Homo sapiens FABP6 (Gastrotropin)

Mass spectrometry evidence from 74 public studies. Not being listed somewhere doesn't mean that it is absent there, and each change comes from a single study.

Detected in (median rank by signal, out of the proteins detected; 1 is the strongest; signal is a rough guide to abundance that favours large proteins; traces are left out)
ileum — #6 of 3500 (1 study)
ileal surface epithelium — #5 of 1100 (1 study)
terminal ileum — #18 of 1500 (1 study)
appendix — #130 of 2000 (1 study)
colon organoids — #380 of 7500 (1 study)
Ewing sarcoma cells — #420 of 7300 (1 study)
intestinal organoid monolayers (Homo sapiens with microbial community) — #490 of 6300 (1 study)
intestine — #380 of 2600 (1 study)
mammary xenograft tumor (Homo sapiens with Mus musculus) — #770 of 8300 (1 study)
neuroblastoma cells — #530 of 1600 (1 study)
SK-N-BE(2)-C cells — #1100 of 4700 (1 study)
BE(2)-C cells — #1400 of 7400 (1 study)
AMO-1 cells — #1300 of 5300 (1 study)
LS174T cells — #1400 of 6000 (1 study)
MAST109 cells — #2100 of 8700 (1 study)
KMS-34 cells — #1800 of 4700 (1 study)
medulla oblongata — #1500 of 2900 (1 study)
SK-N-BE(2) cells (Homo sapiens with Human alphaherpesvirus 3) — #2100 of 5600 (1 study)
KM12C cells — #2300 of 6800 (1 study)
KCNR cells — #2700 of 8700 (1 study)
TT cells — #2700 of 8100 (1 study)
adrenal gland — #2400 of 6300 (1 study)
brainstem — #2000 of 4000 (1 study)
HMy2.C1R cells — #2900 of 7700 (1 study)
tumor interstitial fluid — #1600 of 2200 (1 study)
SW1463 cells — #3100 of 8600 (1 study)
colon submucosa/wall — #1900 of 3000 (1 study)
U937 cells — #3000 of 7300 (1 study)
SUM159PT cells — #3000 of 7200 (1 study)
substantia nigra — #2500 of 5000 (2 studies, 1700 to 3300)
colorectal tumor — #3300 of 8000 (2 studies, 1800 to 4800)
NCI-H929 cells — #3500 of 8500 (1 study)
GP2d cells — #3100 of 6700 (1 study)
Caki-2 cells — #2200 of 3300 (1 study)
rectal cancer — #2600 of 4000 (1 study)
SK-MEL-147 cells — #3700 of 8000 (1 study)
Mast97 cells — #3900 of 8700 (1 study)
ovarian tumor — #3900 of 8900 (1 study)
iPSC-derived neurons — #3600 of 7500 (2 studies, 3000 to 4300)
myocardium — #3300 of 6000 (1 study)
SK-N-BE(2) cells — #3400 of 6600 (2 studies, 1900 to 5000)
choroid plexus organoids — #3400 of 6300 (1 study)
colorectal cancer organoids — #3700 of 6400 (1 study)
SK-MEL-2 cells — #3800 of 6600 (1 study)
cerebral cortex — #3700 of 6100 (2 studies, 3000 to 4300)
PSN1 cells — #4400 of 8900 (1 study)
kidney cortex — #3700 of 6200 (1 study)
A375 cells — #4300 of 8100 (3 studies, 2600 to 5900)
liver metastasis — #4100 of 7000 (1 study)
NB1 cells — #4500 of 8300 (2 studies, 3200 to 5800)
LS180 cells — #5200 of 11000 (1 study)
Caco-2 cells — #3600 of 5200 (1 study)
midbrain organoids — #4100 of 6300 (1 study)
lymphoma cell lines — #5000 of 9100 (1 study)
HCT116 cells — #4800 of 7400 (3 studies, 4500 to 6000)
prefrontal cortex — #5400 of 8500 (1 study)
SW480 cells — #5400 of 7900 (1 study)
iPSC-derived dopaminergic neurons — #5700 of 8800 (1 study)
1321N1 cells — #7000 of 11000 (1 study)

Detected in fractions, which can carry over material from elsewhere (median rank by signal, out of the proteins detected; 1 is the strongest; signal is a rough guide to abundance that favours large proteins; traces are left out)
NB-EBC1 cells, plasma membrane — #620 of 5000 (1 study)
neuroblastoma xenograft, plasma membrane — #600 of 4200 (1 study)
LS1034 cells, culture medium — #800 of 5700 (1 study)
NGP cells, plasma membrane — #1000 of 5500 (1 study)

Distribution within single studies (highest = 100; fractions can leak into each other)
SK-BR-3 cells 100, MCF7 cells 90, LCC2 cells 66, HCC1937 cells 32, down to BT-549 cells 25
MDA-MB-157 cells 100, T47D cells 69, HCC1419 cells 68, CAL-51 cells 51, down to HCC38 cells 29
TANOUE cells 100, COG-LL-317 cells 77, COG-LL-332h cells 75, MOLT-17 cells 58, down to COG-LL-394h cells 2
TT cells 100, KYSE-270 cells 2
SK-MEL-2 cells 100, SK-MEL-147 cells 97, A431 cells 15
NCI-H1437 cells culture medium 100, NCI-H1975 cells culture medium 31

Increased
vemurafenib (24 h) vs untreated [human A375 melanoma cells]: 1.6-fold (n=3)
gefitinib (48 h) vs untreated, both with control siRNA [human A431 epidermoid carcinoma cells]: 1.8-fold (n=3)
invasive carcinoma vs FOXJ1-negative epithelium [laser-microdissected epithelial cells from human fallopian tube lesions and high-grade serous carcinoma]: 2.6-fold (n=6)
iPSC 201B7 vs parental dermal fibroblasts [human induced pluripotent stem cells 201B7 vs human dermal fibroblasts HDF1388 in culture]: quantified only in iPSC (n=3)
imatinib-resistant ImR vs parental K562, both drug-free [human K562 chronic myeloid leukemia cells and their imatinib-resistant derivative ImR]: 3.6-fold (n=4)
DOT1L inhibitor plus EZH2 inhibitor vs DMSO [human OCI-Ly18 diffuse large B cell lymphoma cells]: 2.1-fold (n=4)
EZH2 inhibitor vs DMSO [human OCI-Ly7 diffuse large B cell lymphoma cells]: 1.5-fold (n=4)
DOT1L inhibitor vs DMSO [human OCI-Ly8 diffuse large B cell lymphoma cells]: 1.8-fold (n=4)
EZH2 inhibitor vs DMSO [human OCI-Ly8 diffuse large B cell lymphoma cells]: 1.7-fold (n=4)
DOT1L inhibitor plus EZH2 inhibitor vs DMSO [human OCI-Ly8 diffuse large B cell lymphoma cells]: 2.6-fold (n=4)
JNJ-64619178 plus indisulam (96 h) vs DMSO [human PSN1 pancreatic cancer cells]: 1.8-fold (n=8)
CKD stage 3 vs healthy controls [urine of adult people]: 12-fold (n=6)
CKD stage 5 vs healthy controls [urine of adult people]: 120-fold (n=6)
CKD stage 5 vs CKD stage 1 [urine of adult people]: 65-fold (n=9)

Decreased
term vs second trimester gestation [extracellular vesicles isolated from human amniotic fluid]: quantified only in Second trimester (n=6)
MG132 vs DMSO in complete medium [human HEK293T cells]: 1.8-fold (n=4)
MG132 vs DMSO in cysteine-free medium [human HEK293T cells]: 1.6-fold (n=4)
ulcer edge vs paired non-involved tissue [ileal biopsies from patients with Crohn's disease]: 2.5-fold (n=8)
day 17 of differentiation vs day 0 [human induced pluripotent stem cells differentiated into keratinocytes in culture]: quantified only in Day 0 (n=5)
SW620 vs SW480 cells [human SW620 colorectal adenocarcinoma cells vs human SW480 colorectal adenocarcinoma cells]: 1.9-fold (n=3)

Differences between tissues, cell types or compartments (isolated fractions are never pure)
FOXJ1-positive vs FOXJ1-negative epithelium [laser-microdissected epithelial cells from human fallopian tube lesions and high-grade serous carcinoma]: 1.9-fold higher (n=25)